## RBM7 (RNA-binding protein 7) in Homo sapiens (entries 1 to 231 of 463)

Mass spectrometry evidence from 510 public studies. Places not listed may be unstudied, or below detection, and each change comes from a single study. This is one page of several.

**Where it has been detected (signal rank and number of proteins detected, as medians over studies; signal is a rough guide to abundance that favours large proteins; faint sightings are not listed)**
MD55A3 cells [no. 1900 of 7700 (1 study)]
stem cell-derived islets [no. 1600 of 4700 (1 study)]
D283 Med cells [no. 2500 of 9600 (1 study)]
colon cancer cells [no. 2100 of 6100 (1 study)]
NCI-H1568 cells [no. 2400 of 7200 (1 study)]
hESC-derived organoids [no. 2400 of 7200 (1 study)]
CD34+ hematopoietic stem/progenitor cells [no. 2400 of 7000 (1 study)]
A549 cells (Homo sapiens with Severe acute respiratory syndrome coronavirus 2) [no. 1900 of 4500 (1 study)]
bone marrow mesenchymal stem cells [no. 1900 of 4400 (2 studies, 600 to 3300)]
embryoid bodies [no. 2500 of 7200 (1 study)]
JHOC-5 cells [no. 2500 of 6900 (2 studies, 2100 to 2800)]
iPSC-derived neurons [no. 2500 of 6900 (3 studies, 2000 to 3900)]
HSC-6 cells [no. 1700 of 3200 (1 study)]
HT-1080 cells [no. 2800 of 8500 (2 studies, 2600 to 3000)]
KM12 cells [no. 2500 of 6700 (1 study)]
Kasumi-1 cells [no. 2000 of 4500 (2 studies, 1300 to 2800)]
EA.hy926 cells [no. 2700 of 7900 (2 studies, 2000 to 3500)]
osteosarcoma cells [no. 2600 of 7100 (1 study)]
pluripotent stem cells [no. 2300 of 5600 (1 study)]
SEM cells [no. 2800 of 8100 (1 study)]
NALM-6 cells [no. 2800 of 8100 (1 study)]
OPM-2 cells [no. 2800 of 8100 (1 study)]
trophectoderm-like cells [no. 2900 of 8600 (1 study)]
Ramos cells [no. 2500 of 5500 (2 studies, 2000 to 2900)]
fibroblasts (Homo sapiens with Human betaherpesvirus 5) [no. 2700 of 6900 (1 study)]
skin organoid epidermis [no. 2800 of 7100 (1 study)]
BT-549 cells [no. 2600 of 6100 (2 studies, 2400 to 2800)]
SNU-C5 cells (Homo sapiens with Escherichia coli) [no. 3200 of 9100 (1 study)]
ovarian clear cell carcinoma cells [no. 2600 of 6100 (1 study)]
Jurkat cells [no. 2700 of 6500 (13 studies, middle half 2000 to 3300)]
Hs 578T cells [no. 2500 of 5500 (1 study)]
HMC3 cells [no. 3000 of 8100 (2 studies, 2700 to 3300)]
foreskin fibroblasts [no. 2800 of 7200 (1 study)]
HCT-15 cells [no. 2600 of 5900 (2 studies, 2000 to 3100)]
SNU-C5 cells [no. 3000 of 8000 (1 study)]
NCI-H23 cells [no. 2600 of 6100 (2 studies, 2300 to 3000)]
DU145 cells [no. 2700 of 6200 (2 studies, 2600 to 2800)]
HepG2 cells [no. 3000 of 7800 (12 studies, middle half 2500 to 3500)]
A431 cells [no. 3100 of 8000 (2 studies, 2000 to 4200)]
HEL cells [no. 2600 of 5500 (1 study)]
lymphoma cell lines [no. 3300 of 9100 (1 study)]
HL-60 cells [no. 2600 of 5500 (4 studies, 1700 to 4000)]
spleen [no. 2000 of 3200 (1 study)]
memory T cells [no. 2600 of 5500 (1 study)]
LP-1 cells [no. 3200 of 8100 (1 study)]
SK-MEL-2 cells [no. 2800 of 6600 (1 study)]
Caco-2 cells (Homo sapiens with Severe acute respiratory syndrome coronavirus 2) [no. 3000 of 7400 (1 study)]
AML cells [no. 2800 of 6200 (2 studies, 2500 to 3100)]
MDA-MB-415 cells [no. 2300 of 4000 (1 study)]
giant cell tumor of bone cells [no. 3000 of 7000 (1 study)]
CD4+ T cells [no. 3200 of 7700 (2 studies, 2400 to 4000)]
DAOY cells [no. 3000 of 7000 (1 study)]
HFFF2 cells (Homo sapiens with Human betaherpesvirus 5) [no. 3000 of 6800 (1 study)]
PANC-1 cells [no. 3200 of 7800 (3 studies, 2700 to 3500)]
cardiac organoids [no. 3000 of 6600 (1 study)]
N/TERT-1 keratinocytes [no. 3000 of 6900 (1 study)]
MFM223 and MDA-MB-231 cells [no. 3100 of 6900 (1 study)]
H460 cells [no. 3000 of 6500 (1 study)]
Calu-3 cells [no. 3200 of 7400 (2 studies, 3100 to 3300)]
HT-29 cells [no. 3400 of 8300 (4 studies, 1600 to 3800)]
embryonic stem cells [no. 3100 of 7200 (5 studies, 2200 to 5400)]
Flp-In T-REx 293 cells [no. 3400 of 8300 (1 study)]
SK-N-BE(2) cells [no. 3000 of 6600 (2 studies, 2900 to 3100)]
PLB-985 cells [no. 2900 of 5900 (1 study)]
induced pluripotent stem cells [no. 3300 of 7800 (12 studies, middle half 2900 to 3500)]
MDA-MB-231 cells [no. 2800 of 5700 (15 studies, middle half 2300 to 3500)]
iPS cells [no. 3200 of 7100 (2 studies, 3000 to 3400)]
U2OS cells [no. 3100 of 6700 (11 studies, middle half 2800 to 3400)]
NCI-H929 cells [no. 3500 of 8500 (1 study)]
SW620 cells [no. 3100 of 6700 (4 studies, 1600 to 4100)]
fibroblasts [no. 3200 of 7200 (2 studies, 2900 to 3500)]
EBC-1 cells [no. 3200 of 7100 (1 study)]
KM12SM cells [no. 3100 of 6700 (1 study)]
liver [no. 3200 of 7000 (2 studies, 2000 to 4400)]
placental villi [no. 2200 of 3200 (1 study)]
A375 cells [no. 3000 of 6200 (9 studies, middle half 2600 to 3800)]
22Rv1 cells [no. 2800 of 5500 (6 studies, 940 to 4300)]
SCC-25 cells [no. 2200 of 3300 (1 study)]
colon organoids [no. 3300 of 7500 (1 study)]
KM12C cells [no. 3200 of 6800 (1 study)]
CHME3 cells [no. 2400 of 3800 (1 study)]
ES-2 cells [no. 2700 of 4800 (1 study)]
IGROV1 cells [no. 2800 of 5200 (1 study)]
SK-N-BE(2) cells (Homo sapiens with Human alphaherpesvirus 3) [no. 2900 of 5600 (1 study)]
A549 cells (Homo sapiens with Influenza A virus) [no. 3600 of 8600 (3 studies, 2300 to 4300)]
VL-17A cells [no. 3000 of 6100 (1 study)]
HSMM-C3 cells [no. 2500 of 4100 (1 study)]
KYSE-270 cells [no. 3500 of 8300 (1 study)]
midbrain organoids [no. 3100 of 6300 (1 study)]
mature monocyte-derived dendritic cells (Homo sapiens with human herpesvirus 1) [no. 2400 of 3800 (1 study)]
ML-2 cells [no. 3000 of 5800 (1 study)]
SK-OV-3 cells [no. 2700 of 4800 (3 studies, 2000 to 3100)]
A549-hACE2 cells (Homo sapiens with Severe acute respiratory syndrome coronavirus 2) [no. 3200 of 6700 (1 study)]
HEK293T cells [no. 3200 of 6700 (22 studies, middle half 2500 to 3700)]
UM-UC-3 cells [no. 2800 of 5200 (1 study)]
HMy2.C1R cells [no. 3500 of 7700 (1 study)]
LNCaP cells [no. 3400 of 7700 (2 studies, 3000 to 3900)]
leukemic stem/progenitor cells [no. 3500 of 7800 (1 study)]
Calu-3 cells (Homo sapiens with Severe acute respiratory syndrome coronavirus 2) [no. 3400 of 7400 (3 studies, 3300 to 4100)]
ME-1 cells [no. 3000 of 5800 (1 study)]
KGN cells [no. 2300 of 3500 (1 study)]
A549-hACE2 cells [no. 3200 of 6700 (1 study)]
BLM cells [no. 3500 of 7700 (1 study)]
mesenchymal stem cells [no. 3400 of 7500 (1 study)]
peripheral blood AML blasts [no. 2900 of 5500 (1 study)]
trophoblast stem cells [no. 2900 of 5200 (2 studies, 2800 to 2900)]
K562 cells [no. 3200 of 6500 (18 studies, middle half 2600 to 3700)]
TIG-3 cells [no. 3300 of 6700 (1 study)]
RKO cells [no. 3400 of 7100 (4 studies, 2500 to 4500)]
KBM-7 cells [no. 3500 of 7500 (1 study)]
HUVEC-CS cells [no. 3100 of 5900 (1 study)]
MCF-7 cells [no. 3500 of 7800 (9 studies, middle half 3400 to 5300)]
neural progenitor cells [no. 3500 of 7500 (2 studies, 3200 to 3700)]
iPSC-derived cardiomyocytes [no. 3200 of 6400 (4 studies, 2200 to 3500)]
T-REx-293 cells [no. 3800 of 8900 (1 study)]
A2780 cells [no. 3400 of 7300 (3 studies, 2600 to 3400)]
OV231 cells [no. 3400 of 7200 (1 study)]
MDA-MB-468 cells [no. 3800 of 8800 (2 studies, 3400 to 4200)]
A1847 cells [no. 2700 of 4400 (1 study)]
NB4 cells [no. 3100 of 6000 (1 study)]
HCC1937 cells [no. 2600 of 4100 (1 study)]
NCI-H660 cells [no. 3900 of 9500 (1 study)]
articular chondrocytes [no. 3400 of 7200 (1 study)]
ARPE-19 cells [no. 3700 of 8300 (1 study)]
T47D cells [no. 2800 of 4800 (3 studies, 990 to 4000)]
mature monocyte-derived dendritic cells [no. 2500 of 3800 (1 study)]
OECM-1 cells [no. 3300 of 6700 (1 study)]
naive pluripotent stem cells [no. 2700 of 4300 (1 study)]
HEK293 cells [no. 3400 of 7100 (26 studies, middle half 3000 to 3900)]
monocyte-derived mature dendritic cells (Homo sapiens with Human alphaherpesvirus 2) [no. 2500 of 3800 (1 study)]
EOL-1 cells [no. 3100 of 5900 (1 study)]
T cells [no. 2800 of 4700 (2 studies, 2600 to 3000)]
SCaBER cells [no. 3000 of 5400 (1 study)]
BT-20 cells [no. 3200 of 6000 (2 studies, 2000 to 4400)]
HAP1 cells [no. 3500 of 7100 (8 studies, middle half 3300 to 3900)]
OVCAR-8 cells [no. 3300 of 6300 (2 studies, 2900 to 3700)]
A549 cells [no. 3500 of 7300 (14 studies, middle half 3000 to 4000)]
BeWo b30 cells [no. 2600 of 4000 (1 study)]
prostate cancer cells [no. 3800 of 8400 (2 studies, 3700 to 3800)]
mobilized peripheral blood CD34+ cells [no. 3800 of 8300 (1 study)]
HFFF2 cells [no. 3400 of 6700 (1 study)]
proximal tubular epithelial cells [no. 3300 of 6400 (1 study)]
OVCAR-3 cells [no. 3800 of 8700 (2 studies, 3600 to 4100)]
BE(2)-C cells [no. 3600 of 7400 (1 study)]
A375R cells [no. 3100 of 5600 (1 study)]
AML blasts [no. 3200 of 5800 (2 studies, 3100 to 3200)]
NCI-H2030 cells [no. 3100 of 5600 (2 studies, 2800 to 3400)]
H441 cells [no. 3700 of 7700 (2 studies, 3400 to 3900)]
SUM159PT cells [no. 3100 of 5500 (3 studies, 1900 to 3200)]
Hep3B2.1-7 cells [no. 3400 of 6600 (1 study)]
H1299 cells [no. 3600 of 7500 (2 studies, 2300 to 4900)]
SW480 cells [no. 3600 of 7400 (6 studies, 2400 to 5000)]
LS180 cells [no. 4400 of 11000 (1 study)]
SK-N-BE(2)-C cells [no. 2900 of 4700 (1 study)]
MOLM-13 cells [no. 3700 of 7600 (2 studies, 3500 to 3800)]
osteoblasts [no. 3500 of 7100 (1 study)]
monocytes [no. 2600 of 3900 (1 study)]
SCC13 cells [no. 2800 of 4400 (1 study)]
DLD-1 cells [no. 4000 of 8900 (3 studies, 3200 to 4100)]
EGI-1 cells [no. 3200 of 5800 (1 study)]
Merkel cell carcinoma xenograft tumor (Homo sapiens with Mus musculus) [no. 4400 of 11000 (1 study)]
peripheral blood leukemia cells [no. 3200 of 5600 (3 studies, 2900 to 3600)]
monocyte-derived mature dendritic cells [no. 2600 of 3800 (1 study)]
testis [no. 3200 of 5700 (1 study)]
Caco-2 cells [no. 3100 of 5200 (3 studies, 2800 to 3400)]
MIA PaCa-2 cells [no. 3500 of 6800 (5 studies, 2700 to 4000)]
colorectal cancer organoids [no. 3400 of 6400 (1 study)]
HEL92.1.7 cells [no. 3300 of 5800 (1 study)]
gastric cancer cell lines [no. 3700 of 7500 (1 study)]
SNU-423 cells [no. 3500 of 6600 (1 study)]
iPSC-derived cardiac cells [no. 3500 of 6800 (1 study)]
MCF10A cells [no. 3700 of 7300 (4 studies, 2800 to 4200)]
umbilical vein endothelial cells [no. 3500 of 6500 (1 study)]
A549-ACE2 cells (Homo sapiens with Severe acute respiratory syndrome coronavirus 2) [no. 3300 of 5700 (1 study)]
cancer cell lines [no. 3600 of 6900 (2 studies, 3500 to 3700)]
QBI-293 cells [no. 3600 of 7000 (1 study)]
HaCaT cells [no. 4000 of 8400 (3 studies, 3400 to 4100)]
PC-3 cells [no. 3700 of 7200 (4 studies, 1900 to 4400)]
gingival fibroblasts (Homo sapiens with Human alphaherpesvirus 1) [no. 3100 of 5200 (1 study)]
blastocyst [no. 3300 of 5800 (1 study)]
BJ-5ta cells [no. 3500 of 6400 (1 study)]
Flp-In 293 cells [no. 3800 of 7700 (1 study)]
RPMI-8226 cells [no. 3400 of 6200 (2 studies, 3400 to 3500)]
MM.1S cells [no. 3700 of 6900 (4 studies, 3400 to 3900)]
HaCaT cells (Homo sapiens with Human alphaherpesvirus 1) [no. 3400 of 5800 (1 study)]
lung adenocarcinoma cells [no. 3700 of 7100 (2 studies, 1900 to 5500)]
1BR3-hTERT cells [no. 3800 of 7400 (1 study)]
LM2 cells [no. 3800 of 7400 (1 study)]
U-937 cells [no. 3600 of 6500 (2 studies)]
peripheral blood mononuclear cells [no. 3500 of 6300 (2 studies)]
colorectal adenoma [no. 3200 of 5200 (2 studies, 3100 to 3300)]
low-grade serous ovarian carcinoma cell lines [no. 3300 of 5500 (1 study)]
HCT116 cells [no. 3700 of 6700 (18 studies, middle half 3100 to 4200)]
THP-1 cells [no. 3500 of 6000 (11 studies, middle half 2700 to 3800)]
SKM-1 cells [no. 3500 of 6000 (1 study)]
KM12L4a cells [no. 3400 of 5600 (1 study)]
skin tumor [no. 3700 of 6500 (1 study)]
aortic smooth muscle cells [no. 3300 of 5300 (1 study)]
iPSC-derived astrocytes (Homo sapiens with JC polyomavirus) [no. 4000 of 7600 (1 study)]
A549 cells (Homo sapiens with Influenza B virus) [no. 3300 of 5300 (1 study)]
LNCaP AI cells [no. 3800 of 6700 (1 study)]
AC16 cells [no. 3700 of 6500 (2 studies)]
KG-1a cells [no. 3600 of 6000 (1 study)]
dermal fibroblasts [no. 3600 of 6200 (4 studies, 2700 to 5800)]
RS4;11 cells [no. 3500 of 5800 (1 study)]
SaOS-2 cells [no. 3900 of 7000 (1 study)]
THP-1 macrophages [no. 3500 of 5500 (3 studies, 3200 to 3500)]
SU.86.86 cells [no. 4100 of 7900 (1 study)]
GP2d cells [no. 3700 of 6200 (1 study)]
HFFF-TERT fibroblasts [no. 3900 of 6900 (2 studies, 3800 to 3900)]
SW1463 cells [no. 4300 of 8600 (1 study)]
BT-474 cells [no. 3700 of 6100 (3 studies, 3200 to 4100)]
SH-SY5Y cells [no. 4300 of 8600 (8 studies, middle half 3900 to 5100)]
iPSC-derived dopaminergic neurons [no. 4400 of 8800 (1 study)]
A549 cells (Homo sapiens with Human adenovirus C serotype 5) [no. 3500 of 5600 (1 study)]
SK-MEL-147 cells [no. 4200 of 8000 (1 study)]
kidney endothelial cells [no. 4300 of 8500 (1 study)]
cultured cancer cells [no. 4300 of 8300 (1 study)]
brain endothelial cells [no. 4300 of 8500 (1 study)]
A549-ACE2 cells (Homo sapiens with Severe acute respiratory syndrome-related coronavirus) [no. 3600 of 5700 (1 study)]
medulloblastoma tumor [no. 4300 of 8300 (1 study)]
HFFF-TERT fibroblasts (Homo sapiens with Vaccinia virus) [no. 3900 of 6900 (2 studies, 3900 to 4000)]
hTERT RPE-1 cells [no. 4200 of 7800 (2 studies, 3800 to 4600)]
iPSC-derived myoblasts [no. 3600 of 5700 (1 study)]
LPS141 cells [no. 3900 of 6600 (1 study)]
CD4+ CAR-T cells [no. 3400 of 5100 (1 study)]
neural stem cells [no. 4400 of 8400 (2 studies, 2300 to 6500)]
NB1 cells [no. 4400 of 8300 (2 studies, 4200 to 4600)]
MEG-01 cells [no. 4100 of 7300 (2 studies, 3600 to 4600)]
HFFF-TERT fibroblasts (Homo sapiens with human cytomegalovirus) [no. 3700 of 5800 (1 study)]
CD8+ CAR-T cells [no. 3900 of 6400 (1 study)]